Title: Proteins co-immunoprecipitated with mouse FAME (CCDC198) expressed in human HEK293 cells

FAME (Factor Associated with Metabolism and Energy, also called C14orf105, CCDC198 or 1700011H14Rik) is a little-studied membrane-bound protein that is enriched in the kidney. Mice lacking it gain weight, spend less energy, lose more albumin in urine and have lower blood ferritin. To find its binding partners, mouse FAME was expressed in human HEK293 cells and pulled down with its associated proteins. The pull-down was compared with a control immunoprecipitation.

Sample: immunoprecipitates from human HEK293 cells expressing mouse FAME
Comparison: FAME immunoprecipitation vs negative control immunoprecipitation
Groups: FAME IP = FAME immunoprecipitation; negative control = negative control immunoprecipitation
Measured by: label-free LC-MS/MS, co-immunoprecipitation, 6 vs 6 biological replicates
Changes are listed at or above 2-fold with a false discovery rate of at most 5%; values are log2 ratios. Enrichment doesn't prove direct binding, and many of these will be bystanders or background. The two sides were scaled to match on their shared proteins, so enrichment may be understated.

Of 692 proteins tested, 155 were enriched.

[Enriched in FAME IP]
Gene	Protein	Log2 fold change
MYCBP2	E3 ubiquitin-protein ligase MYCBP2	+8.6
ABCD3	ATP-binding cassette sub-family D member 3	+7.7
RAE1	mRNA export factor RAE1	+6.4
RCN2	Reticulocalbin-2	+5.8
ACAD11	Acyl-CoA dehydrogenase family member 11	+5.8
NUP205	Nuclear pore complex protein Nup205	+5.6
PGAM5	Serine/threonine-protein phosphatase PGAM5, mitochondrial	+5.5
DUT	Deoxyuridine 5'-triphosphate nucleotidohydrolase, mitochondrial	+5.0
AKAP8L	A-kinase anchor protein 8-like	+4.7
CAD	Multifunctional protein CAD	+4.5
DNAJA3	DnaJ homolog subfamily A member 3, mitochondrial	+4.4
SAMHD1	Deoxynucleoside triphosphate triphosphohydrolase SAMHD1	+4.4
ATAD3B	ATPase family AAA domain-containing protein 3B	+4.0
RUVBL2	RuvB-like 2	+3.9
SEC16A	Protein transport protein Sec16A	+3.8
EMD	Emerin	+3.7
SKP1	S-phase kinase-associated protein 1	+3.6
WDR6	tRNA (34-2'-O)-methyltransferase regulator WDR6	+3.6
POLR2B	DNA-directed RNA polymerase II subunit RPB2	+3.5
ATAD3A	ATPase family AAA domain-containing protein 3A	+3.4
ABCF2	ATP-binding cassette sub-family F member 2	+3.4
KEAP1	Kelch-like ECH-associated protein 1	+3.4
SMC4	Structural maintenance of chromosomes protein 4	+3.2
CS	Citrate synthase, mitochondrial	+3.2
CALU	Calumenin	+3.1
P4HA1	Prolyl 4-hydroxylase subunit alpha-1	+3.1
HAX1	HCLS1-associated protein X-1	+3.1
TMED10	Transmembrane emp24 domain-containing protein 10	+3.0
SMC3	Structural maintenance of chromosomes protein 3	+3.0
PRKDC	DNA-dependent protein kinase catalytic subunit	+3.0
NUP133	Nuclear pore complex protein Nup133	+3.0
IRS4	Insulin receptor substrate 4	+2.9
MDN1	Midasin	+2.8
DNAJA2	DnaJ homolog subfamily A member 2	+2.8
TUBB6	Tubulin beta-6 chain	+2.8
SMC1A	Structural maintenance of chromosomes protein 1A	+2.8
CHCHD3	MICOS complex subunit MIC19	+2.7
RUVBL1	RuvB-like 1	+2.7
POLR2A	DNA-directed RNA polymerase II subunit RPB1	+2.6
SLC25A13	Electrogenic aspartate/glutamate antiporter SLC25A13, mitochondrial	+2.6
DSP	Desmoplakin	+2.5
DPM1	Dolichol-phosphate mannosyltransferase subunit 1	+2.4
TIMM44	Mitochondrial import inner membrane translocase subunit TIM44	+2.4
SON	Protein SON	+2.3
HSPB1	Heat shock protein beta-1	+2.3
LMNB1	Lamin-B1	+2.2
ALDH1B1	Aldehyde dehydrogenase X, mitochondrial	+2.2
RNF138	E3 ubiquitin-protein ligase RNF138	+2.2
FAF2	FAS-associated factor 2	+2.2
SLC25A11	Mitochondrial 2-oxoglutarate/malate carrier protein	+2.2
ERLIN2	Erlin-2	+2.2
BAG2	BAG family molecular chaperone regulator 2	+2.1
SMC2	Structural maintenance of chromosomes protein 2	+2.1
COPA	Coatomer subunit alpha	+2.0
SLC25A3	Solute carrier family 25 member 3	+2.0
AGK	Acylglycerol kinase, mitochondrial	+2.0
HLA-C	HLA class I histocompatibility antigen, C alpha chain	+2.0
ZNF24	Zinc finger protein 24	+2.0
ATP5F1C	ATP synthase F(1) complex subunit gamma, mitochondrial	+2.0
PELO	Protein pelota homolog	+1.9
MCM7	DNA replication licensing factor MCM7	+1.9
TUBB4A	Tubulin beta-4A chain	+1.9
TMED5	Transmembrane emp24 domain-containing protein 5	+1.9
GANAB	Neutral alpha-glucosidase AB	+1.8
FARSA	Phenylalanine--tRNA ligase alpha subunit	+1.8
SPTLC1	Serine palmitoyltransferase 1	+1.8
MAGED1	Melanoma-associated antigen D1	+1.8
TIMM50	Mitochondrial import inner membrane translocase subunit TIM50	+1.8
AKAP8	A-kinase anchor protein 8	+1.7
HSPD1	60 kDa heat shock protein, mitochondrial	+1.7
RPS27	Small ribosomal subunit protein eS27	+1.7
TECR	Very-long-chain enoyl-CoA reductase	+1.7
UNC45A	Protein unc-45 homolog A	+1.6
NDUFA13	NADH dehydrogenase [ubiquinone] 1 alpha subcomplex subunit 13	+1.6
FAR1	Fatty acyl-CoA reductase 1	+1.6
OSGEP	tRNA N6-adenosine threonylcarbamoyltransferase	+1.6
RCN1	Reticulocalbin-1	+1.6
NAMPT	Nicotinamide phosphoribosyltransferase	+1.6
PLEC	Plectin	+1.6
TUBB2B	Tubulin beta-2B chain	+1.5
NDUFS3	NADH dehydrogenase [ubiquinone] iron-sulfur protein 3, mitochondrial	+1.5
RBFOX2/RBFOX1	RNA binding protein fox-1 homolog 2	+1.5
IMMT	MICOS complex subunit MIC60	+1.5
MAD2L1	Mitotic spindle assembly checkpoint protein MAD2A	+1.5
DDOST	Dolichyl-diphosphooligosaccharide--protein glycosyltransferase 48 kDa subunit	+1.5
TMED9	Transmembrane emp24 domain-containing protein 9	+1.5
MICOS13	MICOS complex subunit MIC13	+1.5
SDF4	45 kDa calcium-binding protein	+1.4
ARL1	ADP-ribosylation factor-like protein 1	+1.4
RPN1	Dolichyl-diphosphooligosaccharide--protein glycosyltransferase subunit 1	+1.4
SLC16A1	Monocarboxylate transporter 1	+1.4
TUBB4B	Tubulin beta-4B chain	+1.4
TRIM28	Transcription intermediary factor 1-beta	+1.4
SSR4	Translocon-associated protein subunit delta	+1.4
RPL38	Large ribosomal subunit protein eL38	+1.4
LBR	Delta(14)-sterol reductase LBR	+1.4
TMEM33	Transmembrane protein 33	+1.4
TELO2	Telomere length regulation protein TEL2 homolog	+1.4
TCP1	T-complex protein 1 subunit alpha	+1.4
ATP2A2	Sarcoplasmic/endoplasmic reticulum calcium ATPase 2	+1.3
KPNB1	Importin subunit beta-1	+1.3
EXOC2	Exocyst complex component 2	+1.3
COPB1	Coatomer subunit beta	+1.3
EIF3D	Eukaryotic translation initiation factor 3 subunit D	+1.3
DNAJA1	DnaJ homolog subfamily A member 1	+1.3
GEMIN4	Gem-associated protein 4	+1.3
IPO7	Importin-7	+1.3
NUP93	Nuclear pore complex protein Nup93	+1.3
SLC25A5	ADP/ATP translocase 2	+1.3
AIFM1	Apoptosis-inducing factor 1, mitochondrial	+1.2
GALK1	Galactokinase	+1.2
TUFM	Elongation factor Tu, mitochondrial	+1.2
NDUFA9	NADH dehydrogenase [ubiquinone] 1 alpha subcomplex subunit 9, mitochondrial	+1.2
ATP1A1	Sodium/potassium-transporting ATPase subunit alpha-1	+1.2
IPO9	Importin-9	+1.2
TUBB	Tubulin beta chain	+1.2
HDAC1	Histone deacetylase 1	+1.1
ATP5PB	ATP synthase peripheral stalk subunit b, mitochondrial	+1.1
RPL23	Large ribosomal subunit protein uL14	+1.1
PSMC2	26S proteasome regulatory subunit 7	+1.1
SNRNP200	U5 small nuclear ribonucleoprotein 200 kDa helicase	+1.1
RPS3	Small ribosomal subunit protein uS3	+1.1
PCNA	Proliferating cell nuclear antigen	+1.1
DIS3	Exosome complex exonuclease RRP44	+1.1
CDK1	Cyclin-dependent kinase 1	+1.1
CYC1	Cytochrome c1, heme protein, mitochondrial	+1.1
DSG2	Desmoglein-2	+1.1
LMNB2	Lamin-B2	+1.1
ACADM	Medium-chain specific acyl-CoA dehydrogenase, mitochondrial	+1.1
PRPF8	Pre-mRNA-processing-splicing factor 8	+1.1
PSMC5	26S proteasome regulatory subunit 8	+1.1
PHF6	PHD finger protein 6	+1.0
DDX20	Probable ATP-dependent RNA helicase DDX20	+1.0
NTPCR	Cancer-related nucleoside-triphosphatase	+1.0
SRPRB	Signal recognition particle receptor subunit beta	+1.0
ATP5MK	ATP synthase F(0) complex subunit k, mitochondrial	+1.0
HSD17B12	Very-long-chain 3-oxoacyl-CoA reductase	+1.0

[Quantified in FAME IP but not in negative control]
Gene	Name	Replicates detected
IFT46	Intraflagellar transport protein 46 homolog	6/6
IFT74	Intraflagellar transport protein 74 homolog	6/6
IFT81	Intraflagellar transport protein 81 homolog	6/6
IFT27	Intraflagellar transport protein 27 homolog	6/6
IFT56	Intraflagellar transport protein 56	6/6
IFT22	Intraflagellar transport protein 22 homolog	6/6
IFT52	Intraflagellar transport protein 52 homolog	6/6
OBI1	ORC ubiquitin ligase 1	6/6
FBXO45	F-box/SPRY domain-containing protein 1	6/6
IFT70A	Intraflagellar transport protein 70A	6/6
KIDINS220	Kinase D-interacting substrate of 220 kDa	6/6
SPRYD3	SPRY domain-containing protein 3	6/6
XPR1	Solute carrier family 53 member 1	6/6
PRKAR1A	cAMP-dependent protein kinase type I-alpha regulatory subunit	6/6
DYNC2H1	Cytoplasmic dynein 2 heavy chain 1	6/6
DNAJC11	DnaJ homolog subfamily C member 11	6/6
CHAMP1	Chromosome alignment-maintaining phosphoprotein 1	6/6
NUP160	Nuclear pore complex protein Nup160	6/6

Many subunits of the intraflagellar transport complex B (IFT22, IFT27, IFT46, IFT52, IFT56, IFT70A, IFT74 and IFT81) were detected only in the FAME pull-downs, which points to a whole complex being co-purified. The enriched proteins also include calcium-binding proteins of the ER and Golgi (RCN2, calumenin, SDF4), the cargo receptor TMED10 and mitochondrial proteins such as ATAD3A/B, PGAM5 and DNAJA3. The bait was overexpressed, so the list may mix direct partners, indirect complex members and proteins that were captured by chance.